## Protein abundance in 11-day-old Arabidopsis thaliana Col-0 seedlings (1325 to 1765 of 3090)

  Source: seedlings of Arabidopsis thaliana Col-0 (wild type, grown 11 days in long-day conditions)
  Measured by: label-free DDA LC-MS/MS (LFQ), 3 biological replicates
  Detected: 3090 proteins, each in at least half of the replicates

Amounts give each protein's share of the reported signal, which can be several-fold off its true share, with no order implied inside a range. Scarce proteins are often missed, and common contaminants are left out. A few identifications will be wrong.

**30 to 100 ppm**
  AATP2 ADP,ATP carrier protein 2, chloroplastic
  ABCB28 ABC transporter B family member 28
  ABCI8 Iron-sulfur cluster assembly SufBD family protein ABCI8, chloroplastic
  ACP1 Acyl carrier protein 1, chloroplastic
  ACX3 Acyl-coenzyme A oxidase 3, peroxisomal
  ACX4 Acyl-coenzyme A oxidase 4, peroxisomal
  ADK2 Adenosine kinase 2
  AGP31 Non-classical arabinogalactan protein 31
  AHA2 ATPase 2, plasma membrane-type
  ALB3 Inner membrane protein ALBINO3, chloroplastic
  ALDH3F1 Aldehyde dehydrogenase family 3 member F1
  ALY2 THO complex subunit 4B
  APG3 Peptide chain release factor APG3, chloroplastic
  APT1 Adenine phosphoribosyltransferase 1, chloroplastic
  ARD3/ARD2 Acireductone dioxygenase 3
  ARGAH2 Arginase 2, chloroplastic/mitochondrial
  ASD1 Alpha-L-arabinofuranosidase 1
  ASN1 Asparagine synthetase [glutamine-hydrolyzing] 1
  AT1G01170 Protein of unknown function (DUF1138)
  At1g06650 1-aminocyclopropane-1-carboxylate oxidase homolog 3
  At1g10510 RNI-like superfamily protein
  At1g12800 Nucleic acid-binding, OB-fold-like protein
  At1g15730 Cobalamin biosynthesis CobW-like protein
  At1g18060 unknown protein
  AT1G21350 Thioredoxin superfamily protein
  At1g21440 Phosphoenolpyruvate carboxylase family protein
  At1g21670 LOCATED IN: cell wall, plant-type cell wall
  At1g22410 Class-II DAHP synthetase family protein
  At1g22430 Alcohol dehydrogenase-like 1
  AT1G29250.1 Alba DNA/RNA-binding protein
  At1g29660 GDSL esterase/lipase At1g29660
  At1g32160 Protein of unknown function (DUF760)
  At1g43190 Polypyrimidine tract-binding protein homolog 3
  AT1G48860.2 RNA 3-terminal phosphate cyclase/enolpyruvate transferase, alpha/beta
  At1g49750 Leucine-rich repeat (LRR) family protein
  At1g50380 Prolyl oligopeptidase family protein
  At1g56580 Protein of unknown function, DUF538
  At1g62020 Coatomer subunit alpha-1
  At1g62640 Beta-ketoacyl-[acyl-carrier-protein] synthase III, chloroplastic
  AT1G63610 unknown protein
  AT1G65820 microsomal glutathione s-transferase, putative
  AT1G76140 Prolyl oligopeptidase family protein
  At1g78820 EP1-like glycoprotein 1
  At1g79010/At1g16700 NADH dehydrogenase [ubiquinone] iron-sulfur protein 8-A, mitochondrial
  At2g02050 NADH dehydrogenase [ubiquinone] 1 beta subcomplex subunit 7
  At2g05310 unknown protein
  At2g17340 Damage-control phosphatase At2g17340
  At2g18110 Elongation factor 1-delta 2
  AT2G19680 Mitochondrial ATP synthase subunit G protein
  At2g20920 Protein of unknown function (DUF3353)
  At2g22230 Thioesterase superfamily protein
  AT2G26340 unknown protein
  At2g28790 Pathogenesis-related thaumatin superfamily protein
  At2g29340 Tropinone reductase homolog At2g29340
  AT2G30695 FUNCTIONS IN: molecular_function unknown
  At2g31390 Probable fructokinase-1
  At2g33255 Haloacid dehalogenase-like hydrolase domain-containing protein At2g33255
  At2g35010 Thioredoxin O1, mitochondrial
  At2g37690 phosphoribosylaminoimidazole carboxylase, putative / AIR carboxylase, putative
  AT2G37970.1 SOUL heme-binding family protein
  At2g38770 P-loop containing nucleoside triphosphate hydrolases superfamily protein
  At2g40290 Eukaryotic translation initiation factor 2 subunit alpha homolog
  At2g43945 unknown protein
  At2g45300 3-phosphoshikimate 1-carboxyvinyltransferase, chloroplastic
  AT2G45990 unknown protein
  At2g47710 Adenine nucleotide alpha hydrolases-like superfamily protein
  At3g02880 Probable inactive receptor kinase At3g02880
  At3g09350 Fes1A
  AT3G12050 Aha1 domain-containing protein
  At3g13860 Chaperonin CPN60-like 2, mitochondrial
  At3g20370 TRAF-like family protein
  At3g23620 Ribosome production factor 2 homolog
  At3g44330 INVOLVED IN: protein processing
  AT3G44620 protein tyrosine phosphatases
  AT3G52230.1 unknown protein
  AT3G52500.1 Eukaryotic aspartyl protease family protein
  AT3G55220.1 Cleavage and polyadenylation specificity factor (CPSF) A subunit protein
  AT3G57890 Tubulin binding cofactor C domain-containing protein
  AT4G10060.1 Beta-glucosidase, GBA2 type family protein
  At4g13360 3-hydroxyisobutyryl-CoA hydrolase-like protein 3, mitochondrial
  At4g13500 unknown protein
  AT4G16450.2 unknown protein
  AT4G21445.1 unknown protein
  AT4G22010.1 SKU5 similar 4
  At4g30620 Nucleoid-associated protein At4g30620, chloroplastic
  AT4G30720.1 FAD/NAD(P)-binding oxidoreductase family protein
  At4g34730 Probable ribosome-binding factor A, chloroplastic
  AT4G38225 unknown protein
  AT4G38350.1 Patched family protein
  At4g39280 Phenylalanine--tRNA ligase alpha subunit, cytoplasmic
  AT4G39960.1 Molecular chaperone Hsp40/DnaJ family protein
  AT5G01650 Tautomerase/MIF superfamily protein
  At5g01750 Protein LURP-one-related 15
  AT5G08060.1 unknown protein
  At5g10920 Argininosuccinate lyase, chloroplastic
  At5g16150 Plastidic glucose transporter 4
  AT5G17530 phosphoglucosamine mutase family protein
  At5g19860 Protein of unknown function, DUF538
  AT5G20140 SOUL heme-binding family protein
  At5g24165 unknown protein
  At5g24690 Protein of unknown function (DUF3411)
  At5g27560 Domain of unknown function (DUF1995)
  At5g27670 Probable histone H2A.5
  At5g35970 P-loop containing nucleoside triphosphate hydrolases superfamily protein
  AT5G36210.1 alpha/beta-Hydrolases superfamily protein
  At5g36230 ARM repeat superfamily protein
  AT5G38520 alpha/beta-Hydrolases superfamily protein
  At5g39590 TLD-domain containing nucleolar protein
  At5g40450 unknown protein
  AT5G41970.1 Metal-dependent protein hydrolase
  AT5G42070.1 unknown protein
  At5g42765 INVOLVED IN: biological_process unknown
  AT5G48220 Aldolase-type TIM barrel family protein
  At5g48790 Domain of unknown function (DUF1995)
  At5g48960 HAD-superfamily hydrolase, subfamily IG, 5-nucleotidase
  At5g51010 Rubredoxin-like superfamily protein
  AT5G56350.1 Pyruvate kinase family protein
  At5g58770 Dehydrodolichyl diphosphate synthase 2
  AT5G62350.1 Plant invertase/pectin methylesterase inhibitor superfamily protein
  At5g64460 Phosphoglycerate mutase-like protein 1
  At5g65840 Thioredoxin superfamily protein
  ATP4 ATP synthase protein MI25
  ATTI6 Defensin-like protein 197
  AXS2 UDP-D-apiose/UDP-D-xylose synthase 2
  BAM2 Beta-amylase 2, chloroplastic
  BCA1 Beta carbonic anhydrase 1, chloroplastic
  BCAT4 Methionine aminotransferase BCAT4
  BIG5 Brefeldin A-inhibited guanine nucleotide-exchange protein 5
  BIP1 Heat shock 70 kDa protein BIP1
  BIP2 Heat shock 70 kDa protein BIP2
  BRCA1 Protein BREAST CANCER SUSCEPTIBILITY 1 homolog
  BSK1 Serine/threonine-protein kinase BSK1
  CALS9 Callose synthase 9
  CAM6/CAM7 Calmodulin-6
  CAS1 Cycloartenol synthase
  CCaP1 Cytosolic calcium-binding protein 1
  CGR2 Probable pectin methylesterase CGR2
  CHI1 Chalcone--flavanone isomerase 1
  CIP1 COP1-interactive protein 1
  CJD1 Protein CHLOROPLAST J-LIKE DOMAIN 1, chloroplastic
  CLC2 Clathrin light chain 2
  CLMP1 Protein CLMP1
  CLO/GFL 110 kDa U5 small nuclear ribonucleoprotein component CLO
  CLPF Clp protease adapter protein ClpF, chloroplastic
  CLPP2 ATP-dependent Clp protease proteolytic subunit 2, mitochondrial
  COX2 Cytochrome c oxidase subunit 2
  COX5B-1 Cytochrome c oxidase subunit 5b-1, mitochondrial
  CRR41 Protein CHLORORESPIRATORY REDUCTION 41, chloroplastic
  CRR6 Protein CHLORORESPIRATORY REDUCTION 6, chloroplastic
  CSP4 Cold shock domain-containing protein 4
  CYCLASE1 Cyclase-like protein 1
  CYOP Probable cytosolic oligopeptidase A
  CYP19-3 Peptidyl-prolyl cis-trans isomerase CYP19-3
  CYP26-2 Peptidyl-prolyl cis-trans isomerase CYP26-2, chloroplastic
  CYS1 Cysteine proteinase inhibitor 1
  DAPB1/DAPB2 4-hydroxy-tetrahydrodipicolinate reductase 1, chloroplastic
  DCD Bifunctional D-cysteine desulfhydrase/1-aminocyclopropane-1-carboxylate deaminase, mitochondrial
  DDI1 Protein DNA-DAMAGE INDUCIBLE 1
  DEK3 DEK domain-containing chromatin-associated protein 3
  DHS1 Phospho-2-dehydro-3-deoxyheptonate aldolase 1, chloroplastic
  DJ1B Protein DJ-1 homolog B
  DPE1 4-alpha-glucanotransferase DPE1, chloroplastic/amyloplastic
  DSP4 Phosphoglucan phosphatase DSP4, chloroplastic
  EBM Mannosylglycoprotein endo-beta-mannosidase
  EMB1027 Arginine--tRNA ligase, chloroplastic/mitochondrial
  EMB2369 Leucine--tRNA ligase, chloroplastic/mitochondrial
  FAD7 sn-2 acyl-lipid omega-3 desaturase (ferredoxin), chloroplastic
  FAX3 Protein FATTY ACID EXPORT 3, chloroplastic
  FDH 3-ketoacyl-CoA synthase 10
  FER4 Ferritin-4, chloroplastic
  FKBP12 Peptidyl-prolyl cis-trans isomerase FKBP12
  FKBP17-2 Peptidyl-prolyl cis-trans isomerase FKBP17-2, chloroplastic
  FLA2 Fasciclin-like arabinogalactan protein 2
  FLA9 Fasciclin-like arabinogalactan protein 9
  FLAP1 FLUCTUATING-LIGHT-ACCLIMATION protein 1, chloroplastic
  FLN1 Fructokinase-like 1, chloroplastic
  FLU Protein FLUORESCENT IN BLUE LIGHT, chloroplastic
  FOLD4 Bifunctional protein FolD 4, chloroplastic
  FSD2 Superoxide dismutase [Fe] 2, chloroplastic
  FSD3 Superoxide dismutase [Fe] 3, chloroplastic
  FTIP4/FTIP3 FT-interacting protein 4
  FTSZ2-1 Cell division protein FtsZ homolog 2-1, chloroplastic
  GASA14 Gibberellin-regulated protein 14
  GDI1 Guanosine nucleotide diphosphate dissociation inhibitor 1
  GET3B ATPase GET3B
  GLPK Glycerol kinase
  GLUTRBP Glutamyl-tRNA reductase-binding protein, chloroplastic
  GLY3 Persulfide dioxygenase ETHE1 homolog, mitochondrial
  GRF7 14-3-3-like protein GF14 nu
  GSH2 Glutathione synthetase, chloroplastic
  GSTT1 Glutathione S-transferase T1
  GSTU13 Glutathione S-transferase U13
  GYRA DNA gyrase subunit A, chloroplastic/mitochondrial
  HEXO1 Beta-hexosaminidase 1
  HISN1A ATP phosphoribosyltransferase 1, chloroplastic
  HOP1 Hsp70-Hsp90 organizing protein 1
  HOP2 Hsp70-Hsp90 organizing protein 2
  HP30-1 Chloroplastic import inner membrane translocase subunit HP30-1
  HP30-2 Chloroplastic import inner membrane translocase subunit HP30-2
  HPCA1 Leucine-rich repeat receptor protein kinase HPCA1
  IAR4 Pyruvate dehydrogenase E1 component subunit alpha-2, mitochondrial
  IDH5 Isocitrate dehydrogenase [NAD] catalytic subunit 5, mitochondrial
  IGPS Indole-3-glycerol phosphate synthase, chloroplastic
  IMPL1 Phosphatase IMPL1, chloroplastic
  INO80 Chromatin-remodeling ATPase INO80
  IPP1 Isopentenyl-diphosphate Delta-isomerase I, chloroplastic
  IPP2 Isopentenyl-diphosphate Delta-isomerase II, chloroplastic
  ISPE 4-diphosphocytidyl-2-C-methyl-D-erythritol kinase, chloroplastic
  IVD Isovaleryl-CoA dehydrogenase, mitochondrial
  KCR1 Very-long-chain 3-oxoacyl-CoA reductase 1
  KEA2 K(+) efflux antiporter 2, chloroplastic
  KIN2 Stress-induced protein KIN2
  KLCR1 Protein KINESIN LIGHT CHAIN-RELATED 1
  LHCA5 Photosystem I chlorophyll a/b-binding protein 5, chloroplastic
  LHCB4.3 Chlorophyll a-b binding protein CP29.3, chloroplastic
  LIL3.2 Light-harvesting complex-like protein 3 isotype 2, chloroplastic
  LPA1 Protein LOW PSII ACCUMULATION 1, chloroplastic
  LSMT-L [Fructose-bisphosphate aldolase]-lysine N-methyltransferase, chloroplastic
  LYM1 LysM domain-containing GPI-anchored protein 1
  MCCA Methylcrotonoyl-CoA carboxylase subunit alpha, mitochondrial
  MORF2 Multiple organellar RNA editing factor 2, chloroplastic
  MORF8 Multiple organellar RNA editing factor 8, chloroplastic/mitochondrial
  MORF9 Multiple organellar RNA editing factor 9, chloroplastic
  MRF1 MA3 DOMAIN-CONTAINING TRANSLATION REGULATORY FACTOR 1
  MRF3 MA3 DOMAIN-CONTAINING TRANSLATION REGULATORY FACTOR 3
  MSBP2 Membrane steroid-binding protein 2
  NAD-ME1 NAD-dependent malic enzyme 1, mitochondrial
  NAD9 NADH dehydrogenase [ubiquinone] iron-sulfur protein 3
  NDC1 Alternative NAD(P)H-ubiquinone oxidoreductase C1, chloroplastic/mitochondrial
  ndhA NAD(P)H-quinone oxidoreductase subunit 1, chloroplastic
  ndhJ NAD(P)H-quinone oxidoreductase subunit J, chloroplastic
  NOP5-2 Probable nucleolar protein 5-2
  NRS/ER Bifunctional dTDP-4-dehydrorhamnose 3,5-epimerase/dTDP-4-dehydrorhamnose reductase
  NSP5 Thiohydroximate-O-sulfate sulfur/sulfate-lyase (nitrile-forming) NSP5
  NTF2 Nuclear transport factor 2
  OEP163 Outer envelope pore protein 16-3, chloroplastic/mitochondrial
  OEP24B Outer envelope pore protein 24B, chloroplastic
  OEP64 Outer envelope protein 64, chloroplastic
  OEP80 Outer envelope protein 80, chloroplastic
  OHP1 Light-harvesting complex-like protein OHP1, chloroplastic
  OVA5 Lysine--tRNA ligase, chloroplastic/mitochondrial
  P5CSB Delta-1-pyrroline-5-carboxylate synthase B
  PAA2 Proteasome subunit alpha type-6-B
  PAD1 Proteasome subunit alpha type-7-A
  PAO5 Probable polyamine oxidase 5
  PAT1 Anthranilate phosphoribosyltransferase, chloroplastic
  PCNA/PCNA2 Proliferating cellular nuclear antigen 1
  PER22 Peroxidase 22
  PHB2 Prohibitin-2, mitochondrial
  PIP1-1 Aquaporin PIP1-1
  PIP1-5 Probable aquaporin PIP1-5
  PIP2-2 Aquaporin PIP2-2
  PK Pyridoxal kinase
  PNSL4 Photosynthetic NDH subunit of lumenal location 4, chloroplastic
  PP2AA2 Serine/threonine-protein phosphatase 2A 65 kDa regulatory subunit A beta isoform
  PP2AA3 Serine/threonine-protein phosphatase 2A 65 kDa regulatory subunit A gamma isoform
  PPC3-1.2 Probable protein phosphatase 2C 20
  PPD1 PsbP domain-containing protein 1, chloroplastic
  PPD3 PsbP domain-containing protein 3, chloroplastic
  PRF1 Profilin-1
  PRP39-1 Pre-mRNA-processing factor 39-1
  PRP8A/PRP8B Pre-mRNA-processing-splicing factor 8A
  PTAC10 Protein PLASTID TRANSCRIPTIONALLY ACTIVE 10
  PTAC14 Protein PLASTID TRANSCRIPTIONALLY ACTIVE 14
  PTC52 Protochlorophyllide-dependent translocon component 52, chloroplastic
  PURA1 Transcription factor Pur-alpha 1
  PXM16 Insulin-degrading enzyme-like 1, peroxisomal
  PYD1 Dihydropyrimidine dehydrogenase (NADP(+)), chloroplastic
  PYG7 Tetratricopeptide repeat domain-containing protein PYG7, chloroplastic
  PYRD Riboflavin biosynthesis protein PYRD, chloroplastic
  QCR7-1 Cytochrome b-c1 complex subunit 7-1, mitochondrial
  RAD52-2 DNA repair RAD52-like protein 2, chloroplastic
  RAT5/At4g27230/At1g51060 Histone H2A.6
  RBG5 Glycine-rich RNA-binding protein 5, mitochondrial
  RGP1 UDP-arabinopyranose mutase 1
  RHON1 Rho-N domain-containing protein 1, chloroplastic
  RNR1 Ribonuclease II, chloroplastic/mitochondrial
  RP1 Pyruvate, phosphate dikinase regulatory protein 1, chloroplastic
  RPL10AA Large ribosomal subunit protein uL1z
  RPL13AD Large ribosomal subunit protein uL13w
  RPL30C/RPL30A Large ribosomal subunit protein eL30x
  RPL7D Large ribosomal subunit protein uL30w
  rpoC1 DNA-directed RNA polymerase subunit beta'
  RPP1A Large ribosomal subunit protein P1w
  RPP2B Large ribosomal subunit protein P2y
  RPS20B Small ribosomal subunit protein uS10y
  RPS3A Small ribosomal subunit protein uS3z
  RPS7B Small ribosomal subunit protein eS7y
  RTNLB2 Reticulon-like protein B2
  RTNLB3 Reticulon-like protein B3
  SBE2.1 1,4-alpha-glucan-branching enzyme 2-1, chloroplastic/amyloplastic
  SCY1 Preprotein translocase subunit SCY1, chloroplastic
  SDH5 Succinate dehydrogenase subunit 5, mitochondrial
  SDH6 Succinate dehydrogenase subunit 6, mitochondrial
  SEC24A Protein transport protein SEC24 A
  SHM2 Serine hydroxymethyltransferase 2, mitochondrial
  SKL1 Probable inactive shikimate kinase like 1, chloroplastic
  SMT2 24-methylenesterol C-methyltransferase 2
  SOT16 Cytosolic sulfotransferase 16
  SPS1 Sucrose-phosphate synthase 1
  SSU3 3-isopropylmalate dehydratase small subunit 3
  TGD2 Protein TRIGALACTOSYLDIACYLGLYCEROL 2, chloroplastic
  TIF3K1 Eukaryotic translation initiation factor 3 subunit K
  TMN1 Transmembrane 9 superfamily member 1
  TMN3/TMN2 Transmembrane 9 superfamily member 3
  TOM40-1 Mitochondrial import receptor subunit TOM40-1
  TPLATE Protein TPLATE
  TPS7 Probable alpha,alpha-trehalose-phosphate synthase [UDP-forming] 7
  TRN1 Transportin-1
  TSA1 Tryptophan synthase alpha chain, chloroplastic
  UBP12 Ubiquitin C-terminal hydrolase 12
  UBP6 Ubiquitin carboxyl-terminal hydrolase 6
  UCRQ-2/UCRQ-1 Cytochrome b-c1 complex subunit 8-2, mitochondrial
  UGD2 UDP-glucose 6-dehydrogenase 2
  UGT74B1 UDP-glycosyltransferase 74B1
  UGT89C1 Flavonol 7-O-rhamnosyltransferase
  UPM1 S-adenosyl-L-methionine-dependent uroporphyrinogen III methyltransferase, chloroplastic
  VCS Enhancer of mRNA-decapping protein 4
  VHA-B2 V-type proton ATPase subunit B2
  VHA-d1/VHA-d2 V-type proton ATPase subunit d1
  VLN4 Villin-4
  VTC4 Inositol-phosphate phosphatase
  VTE1 Tocopherol cyclase, chloroplastic
  WEB1 Protein WEAK CHLOROPLAST MOVEMENT UNDER BLUE LIGHT 1
  XK2 Xylulose kinase 2
  XTH24 Xyloglucan endotransglucosylase/hydrolase protein 24
  Y3IP1 Ycf3-interacting protein 1, chloroplastic

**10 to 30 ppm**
  ACC1 Acetyl-CoA carboxylase 1
  ADF2 Actin-depolymerizing factor 2
  AHA3 ATPase 3, plasma membrane-type
  AHASS2 Acetolactate synthase small subunit 2, chloroplastic
  AKR2B Ankyrin repeat domain-containing protein 2B
  AKR4C9 NADPH-dependent aldo-keto reductase, chloroplastic
  ALPHA-ADR/ALPHAC-AD AP-2 complex subunit alpha-1
  AMPD AMP deaminase
  AT1G04530.1 Tetratricopeptide repeat (TPR)-like superfamily protein
  At1g12010 1-aminocyclopropane-1-carboxylate oxidase 3
  At1g16350 Inosine-5'-monophosphate dehydrogenase 2
  At1g23130 Polyketide cyclase/dehydrase and lipid transport superfamily protein
  At1g29700 Metallo-hydrolase/oxidoreductase superfamily protein
  AT1G35420 alpha/beta-Hydrolases superfamily protein
  AT1G67350 unknown protein
  At1g77060 Carboxyvinyl-carboxyphosphonate phosphorylmutase, chloroplastic
  At2g05830 Methylthioribose-1-phosphate isomerase
  AT2G24420 DNA repair ATPase-related
  At2g30620 Histone H1.2
  At2g36580 Pyruvate kinase family protein
  At2g37500 Arginine biosynthesis bifunctional protein ArgJ, chloroplastic
  At3g03920 Putative H/ACA ribonucleoprotein complex subunit 1-like protein 1
  At3g09580 FAD/NAD(P)-binding oxidoreductase family protein
  AT3G11780 MD-2-related lipid recognition domain-containing protein / ML domain-containing protein
  AT3G12915.1 Ribosomal protein S5/Elongation factor G/III/V family protein
  At3g15090 GroES-like zinc-binding alcohol dehydrogenase family protein
  At3g20790 NAD(P)-binding Rossmann-fold superfamily protein
  AT3G29185 Domain of unknown function (DUF3598)
  At3g51140 Protein of unknown function (DUF3353)
  At4g01037 Protein WHAT'S THIS FACTOR 1 homolog, chloroplastic
  AT4G22690 cytochrome P450, family 706, subfamily A, polypeptide 2
  At4g23680 Polyketide cyclase/dehydrase and lipid transport superfamily protein
  At4g28740 FUNCTIONS IN: molecular_function unknown
  At4g29700 Alkaline-phosphatase-like family protein
  AT4G30310 FGGY family of carbohydrate kinase
  At4g33640 Costars family protein At4g33640
  AT4G34920 PLC-like phosphodiesterases superfamily protein
  AT4G39680 SAP domain-containing protein
  At5g10460 Haloacid dehalogenase-like hydrolase (HAD) superfamily protein
  At5g12110 Elongation factor 1-beta 1
  At5g22580 Stress-response A/B barrel domain-containing protein At5g22580
  AT5G26280 TRAF-like family protein
  AT5G43960.2 Nuclear transport factor 2 (NTF2) family protein with RNA binding (RRM-RBD-RNP motifs) domain
  At5g53140 Probable protein phosphatase 2C 76
  At5g57040 Lactoylglutathione lyase / glyoxalase I family protein
  BCAT5 Branched-chain-amino-acid aminotransferase 5, chloroplastic
  BGAL6 Beta-galactosidase 6
  BXL7 Probable beta-D-xylosidase 7
  CAND1 Cullin-associated NEDD8-dissociated protein 1
  CCT6A T-complex protein 1 subunit zeta 1
  CYS4 Cysteine proteinase inhibitor 4
  DJ1F DJ-1 protein homolog F
  DJA6 Chaperone protein dnaJ A6, chloroplastic
  DRP1E Phragmoplastin DRP1E
  ENO1 Enolase 1, chloroplastic
  ENODL13 Early nodulin-like protein 13
  FLN2 Fructokinase-like 2, chloroplastic
  FTSH12 ATP-dependent zinc metalloprotease FTSH 12, chloroplastic
  GATC Glutamyl-tRNA(Gln) amidotransferase subunit C, chloroplastic/mitochondrial
  GLN1-3 Glutamine synthetase cytosolic isozyme 1-3
  GRXS15 Monothiol glutaredoxin-S15, mitochondrial
  GRXS17 Monothiol glutaredoxin-S17
  GSDA Guanosine deaminase
  HIR3 Hypersensitive-induced response protein 3
  HMGS Hydroxymethylglutaryl-CoA synthase
  HSP70-15 Heat shock 70 kDa protein 15
  HSP70-17 Heat shock 70 kDa protein 17
  IF3-2 Translation initiation factor IF3-2, chloroplastic
  INVE Alkaline/neutral invertase E, chloroplastic
  JAL22 Jacalin-related lectin 22
  LEC Lectin-like protein LEC
  LIR1 Light-regulated protein 1, chloroplastic
  MRL1 Pentatricopeptide repeat-containing protein MRL1, chloroplastic
  MT-CYB Cytochrome b
  MURE UDP-N-acetylmuramoyl-L-alanyl-D-glutamate--2,6-diaminopimelate ligase MurE homolog, chloroplastic
  NFYC9/NFYC3 Nuclear transcription factor Y subunit C-9
  NQR NADPH:quinone oxidoreductase
  NSP1 Thiohydroximate-O-sulfate sulfur/sulfate-lyase (nitrile-forming) NSP1
  OVA1 Methionine--tRNA ligase, chloroplastic/mitochondrial
  PBD1 Proteasome subunit beta type-2-A
  PDCB1 PLASMODESMATA CALLOSE-BINDING PROTEIN 1
  PFP-BETA1 Pyrophosphate--fructose 6-phosphate 1-phosphotransferase subunit beta 1
  PKP3 Plastidial pyruvate kinase 3, chloroplastic
  PRP19B Pre-mRNA-processing factor 19 homolog 2
  PUR2 Phosphoribosylamine--glycine ligase, chloroplastic
  RABB1C Ras-related protein RABB1c
  RABG3F Ras-related protein RABG3f
  RFNR1 Ferredoxin--NADP reductase, root isozyme 1, chloroplastic
  RPL13D Large ribosomal subunit protein eL13x
  RPL18B Large ribosomal subunit protein eL18y
  RPL34A Large ribosomal subunit protein eL34z
  RPN13 26S proteasome regulatory subunit RPN13
  RPS14C Small ribosomal subunit protein uS11x
  RPS25B Small ribosomal subunit protein eS25y
  RPS29A Small ribosomal subunit protein uS14z/uS14y/uS14x
  RTNLB5 Reticulon-like protein B5
  SAMC1 S-adenosylmethionine carrier 1, chloroplastic/mitochondrial
  SGT1B Protein SGT1 homolog B
  SPS2 Solanesyl diphosphate synthase 2, chloroplastic
  SSL9 Protein STRICTOSIDINE SYNTHASE-LIKE 9
  STR10 Rhodanese-like domain-containing protein 10
  STT3A Dolichyl-diphosphooligosaccharide--protein glycosyltransferase subunit STT3A
  SYP132 Syntaxin-132
  TAT Tyrosine aminotransferase
  TIF3B1 Eukaryotic translation initiation factor 3 subunit B
  TL20.3 Thylakoid lumenal protein TL20.3, chloroplastic
  TMN12 Transmembrane 9 superfamily member 12
  TOC34 Translocase of chloroplast 34, chloroplastic
  TOL1 TOM1-like protein 1
  UBP14 Ubiquitin carboxyl-terminal hydrolase 14
  VDAC4 Mitochondrial outer membrane protein porin 4
  WHY3 Single-stranded DNA-binding protein WHY3, chloroplastic
  WPP2/WPP1 WPP domain-containing protein 2
  ycf3 Photosystem I assembly protein Ycf3